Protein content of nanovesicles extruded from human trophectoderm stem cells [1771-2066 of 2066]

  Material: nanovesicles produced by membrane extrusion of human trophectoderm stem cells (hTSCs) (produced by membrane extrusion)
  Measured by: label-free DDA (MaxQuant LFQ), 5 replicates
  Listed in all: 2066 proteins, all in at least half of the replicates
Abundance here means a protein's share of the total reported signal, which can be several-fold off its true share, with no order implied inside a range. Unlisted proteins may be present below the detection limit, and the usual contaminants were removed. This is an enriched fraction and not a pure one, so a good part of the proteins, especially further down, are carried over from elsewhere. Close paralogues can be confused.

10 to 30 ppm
Gene	Known location
AACS	cytoplasm and cytosol
AASS	mitochondrion
ABCB8	mitochondrion
ABCF3	
ACAD11	peroxisome and mitochondrion
ACADS	mitochondrion
ACBD3	Golgi and mitochondrion
ACP2	lysosome
ACSF3	mitochondrion
ADAMTS19	secreted and extracellular space
ADPRS	nucleus and cytoplasm
AIDA	
AK1	cytoplasm
AK2	mitochondrion
ALAS1	mitochondrion
ALDH1L2	mitochondrion
ALDH3A2	microsome membrane and endoplasmic reticulum
ALG1	endoplasmic reticulum
ANTXR1	cell membrane and cell projection
ANXA11	cytoplasm and melanosome
AP3S1	Golgi and cytoplasmic vesicle membrane
APOL2	cytoplasm
ARAF	
ARAP1	cytoplasm and Golgi
ARHGEF1	cytoplasm and membrane
ARHGEF12	cytoplasm and membrane
ARL2	mitochondrion and cytoplasm
ARMC6	
ARMCX3	mitochondrion and cytoplasm
ASAP1	cytoplasm and membrane
ASAP2	cytoplasm and Golgi
ATG7	cytoplasm and preautophagosomal structure
ATP11C	cell membrane and endoplasmic reticulum
ATP5MJ	mitochondrion
AUP1	endoplasmic reticulum and lipid droplet
B4GALT1	Golgi and cell membrane
B4GAT1	Golgi
BAG6	cytoplasm and cytosol
BET1L	Golgi
CASK	nucleus and cytoplasm
CCAR2	nucleus and cytoplasm
CCDC134	endoplasmic reticulum and secreted
CDC37	cytoplasm
CDC42EP1	endomembrane system and cytoplasm
CDK9	nucleus and cytoplasm
CDKAL1	endoplasmic reticulum
CDV3	cytoplasm
CLCC1	endoplasmic reticulum
CLINT1	cytoplasm and perinuclear region
CLIP1	cytoplasm and cytoskeleton
CNOT1	cytoplasm and p-body
COASY	cytoplasm and mitochondrion
CSNK1A1	cytoplasm and cytoskeleton
CSPG4	cell membrane and apical cell membrane
CUL5	nucleus
CUL7	cytoplasm and cytoskeleton
DCAF7	cytoplasm and nucleus
DCTN1	cytoplasm and cytoskeleton
DDX3Y	cytoplasm and nucleus
DDX41	nucleus and cytoplasm
DHRS4/DHRS4L2	peroxisome and nucleus
DHRS7B	endoplasmic reticulum
DHX29	cytoplasm
DIMT1	nucleus and nucleoplasm
DLG1	cell membrane and basolateral cell membrane
DNMBP	cytoplasm and Golgi
DPF2	nucleus and cytoplasm
DRG1	nucleus and cytoplasm
DYNLL1	cytoplasm and cytoskeleton
DYNLT1	Golgi and cytoplasm
EIF2AK4	cytoplasm
EIF2B2	cytoplasm and cytosol
EIF2B5	cytoplasm and cytosol
EIF4A3	nucleus and cytoplasm
ELMO2	cytoplasm and cytosol
EMILIN1	secreted and extracellular space
ENDOG	mitochondrion
EPN1	cytoplasm and cell membrane
EPS15	cytoplasm and cell membrane
EPS8	cytoplasm and cell cortex
EXOC8	cytoplasm and perinuclear region
EXT2	Golgi and endoplasmic reticulum
FAM20B	Golgi
FAM98B	nucleus and cytoplasm
FASTKD2	mitochondrion
FAT1	cell membrane and nucleus
FBXL18	
FEN1	nucleus and nucleolus
FHL1	
FKBP3	nucleus
FMNL2	cytoplasm
FMR1	cytoplasm and cytoplasmic ribonucleoprotein granule
FUT8	Golgi
GAPVD1	membrane and endosome
GFER	mitochondrion and cytoplasm
GRWD1	nucleus and nucleolus
HACL1	peroxisome
HARS1	cytoplasm
HBS1L	cytoplasm
HELZ2	cytoplasm
HS2ST1	Golgi
HSDL1	mitochondrion
IBA57	mitochondrion
ICMT	endoplasmic reticulum
IDE	cytoplasm and cytosol
IK	nucleus and nucleoplasm
INPPL1	cytoplasm and cytosol
IPO9	cytoplasm and nucleus
ISG15	cytoplasm and secreted
ITPRID2	cytoplasm
IVD	mitochondrion
JAK1	endomembrane system
JCAD	cell junction and adherens junction
KCMF1	cytoplasm and late endosome
KIDINS220	membrane and late endosome
KIF2A	cytoplasm and cytoskeleton
LAMA5	secreted and extracellular space
LAMTOR5	lysosome and cytoplasm
LARP7	nucleus and nucleoplasm
LPXN	cytoplasm and cell junction
LRRC40	
LRRC8C	cell membrane and endoplasmic reticulum
LRRFIP2	
LUC7L3	nucleus
LUM	secreted and extracellular space
LYPLA1	cytoplasm and cell membrane
MAP1LC3B/MAP1LC3B2/MAP1LC3A	cytoplasmic vesicle and autophagosome membrane
MBNL1	nucleus and cytoplasm
MCAT	mitochondrion
MCM4	nucleus and chromosome
MICU1	mitochondrion
MPST	cytoplasm and mitochondrion
MPZL1	membrane
MRPL17	mitochondrion
MRPL19	mitochondrion
MRPL20	mitochondrion
MRPL3	mitochondrion
MRPS30	mitochondrion
MRRF	mitochondrion
MYO10	cytoplasm and cytosol
NADK2	mitochondrion
NAPG	membrane and Golgi
NAT14	membrane
NAXD	mitochondrion
NDUFS6	mitochondrion
NECTIN3	cell membrane and postsynaptic cell membrane
NEDD1	cytoplasm and cytoskeleton
NEK9	cytoplasm and nucleus
NID2	secreted and extracellular space
NIPSNAP3A	cytoplasm and cytosol
NOL9	nucleus and nucleolus
NOTCH2	cell membrane and nucleus
NPLOC4	cytoplasm and cytosol
NT5DC3	
NUP43	chromosome and centromere
NUP88	nucleus and nuclear pore complex
OPLAH	cytoplasm and cytosol
OSBP	cytoplasm and cytosol
OSBPL5	endoplasmic reticulum
OXA1L	mitochondrion
PAICS	
PAPPA	secreted
PARL	mitochondrion and nucleus
PDGFRB	cell membrane and cytoplasmic vesicle
PDK1	mitochondrion
PELP1	nucleus and nucleolus
PIP4K2B	endoplasmic reticulum and cell membrane
PKN2	cytoplasm and nucleus
PLCB3	cytoplasm and membrane
PLGRKT	cell membrane
POGLUT1	endoplasmic reticulum
POLDIP2	mitochondrion and nucleus
POLR1C	nucleus and nucleolus
POLR2E	nucleus and nucleolus
POLR2H	nucleus and nucleolus
POLR3A	nucleus and cytoplasm
POLRMT	mitochondrion
PPM1F	
PPP2R5E	cytoplasm
PPP6C	mitochondrion and cytoplasm
PPP6R3	cytoplasm and nucleus
PRKAR1A	cell membrane
PRP4K	nucleus and chromosome
PTGR1	cytoplasm
QPCTL	Golgi
QSOX2	membrane and secreted
RAB11FIP1	recycling endosome and cytoplasmic vesicle
RAB23	cell membrane and cytoplasm
RAB24	cytoplasm and cytosol
RAB2B	cell membrane and endoplasmic reticulum
RAB3D	cell membrane
RABGGTA	
RCL1	nucleus and nucleolus
RETREG3	endoplasmic reticulum
RINT1	cytoplasm and endoplasmic reticulum
RMDN1	cytoplasm and cytoskeleton
RNF214	
RPE/RPEL1	
RPS21	cytoplasm and cytosol
SBF1	cytoplasm and perinuclear region
SCRIB	cell membrane and cell junction
SEMA3C	secreted
SEPTIN8	cytoplasm and cytoskeleton
SETD3	cytoplasm and nucleus
SF3A1	nucleus
SH3GLB1	cytoplasm and Golgi
SLC25A15	mitochondrion
SLC27A3	mitochondrion
SLC30A5	Golgi and cytoplasmic vesicle
SLC35E1	membrane
SLK	cytoplasm
SMARCC2	nucleus
SNTB2	membrane and cytoplasmic vesicle
SNX1	endosome membrane and Golgi
SORT1	Golgi and endosome membrane
SRM	
SRRM2	nucleus
STAT2	cytoplasm and nucleus
STEAP3	endosome membrane
STK38	nucleus and cytoplasm
STX18	endoplasmic reticulum and Golgi
TAPBPL	cell membrane and endoplasmic reticulum
TAPT1	cytoplasm and cytoskeleton
TARDBP	nucleus and cytoplasm
TBC1D2	cytoplasm and cytoplasmic vesicle
TCAF2	cell membrane
TGFBR1	cell membrane and cell junction
TGFBR2	cell membrane and membrane raft
TLN2	cytoplasm and cell junction
TMED1	cell membrane and endoplasmic reticulum
TMEM115	Golgi
TMEM200A	membrane
TMEM222	membrane and cell projection
TMEM223	mitochondrion
TMEM230	membrane and Golgi
TMX4	nucleus and endoplasmic reticulum
TNPO3	nucleus and cytoplasm
TOR1B	endoplasmic reticulum and nucleus
TP53RK	cytoplasm and nucleus
TRA2A	nucleus
TRAM1	endoplasmic reticulum
TRIM32	cytoplasm and mitochondrion
TRIO	cytoplasm and cell projection
TRIP12	
TUBGCP2	cytoplasm and cytoskeleton
TXNIP	cytoplasm and nucleus
TXNRD1	cytoplasm and nucleus
UBA7	cytoplasm and nucleus
UBAP2L	nucleus and chromosome
UBQLN1	cytoplasm and nucleus
UBR1	cytoplasm and cytosol
UFD1	nucleus and cytoplasm
USP11	nucleus and cytoplasm
USP39	nucleus
UXS1	Golgi
VAC14	endosome membrane and microsome membrane
VPS33A	cytoplasmic vesicle and late endosome membrane
VPS45	Golgi and endosome membrane
VPS4A	late endosome membrane and midbody
WARS1	cytoplasm
WASHC4	early endosome
WDR5	nucleus
WDR6	cytoplasm
XRN1	cytoplasm
XXYLT1	endoplasmic reticulum
ZFYVE1	Golgi and endoplasmic reticulum

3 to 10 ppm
Gene	Known location
ACO1	cytoplasm and cytosol
ADAMTS1	secreted and extracellular space
BUD31	nucleus
CHPF2	Golgi
CHST14	Golgi
CTR9	nucleus
D2HGDH	mitochondrion
DARS2	mitochondrion
DDR2	cell membrane
DDX52	nucleus and nucleolus
EPB41L5	cytoplasm and cell junction
FAM114A1	cytoplasm
FRMD6	cytoplasm and cell membrane
GNL1	
IMPDH2	cytoplasm and nucleus
PRCP	lysosome
PTPN11	cytoplasm and nucleus
PUS1	mitochondrion and nucleus
RAB31	Golgi and early endosome
RANBP9	cytoplasm and nucleus
RAP2B	recycling endosome membrane
RHBDF1	endoplasmic reticulum and Golgi
RHOT1	mitochondrion
RRP1B	nucleus and nucleolus
SHFL	cytoplasm and nucleus
SNU13	
SNX33	cytoplasm and cytosol
VPS52	Golgi and endosome membrane
WDR37	cytoplasm and nucleus
ZNFX1	mitochondrion and cytoplasm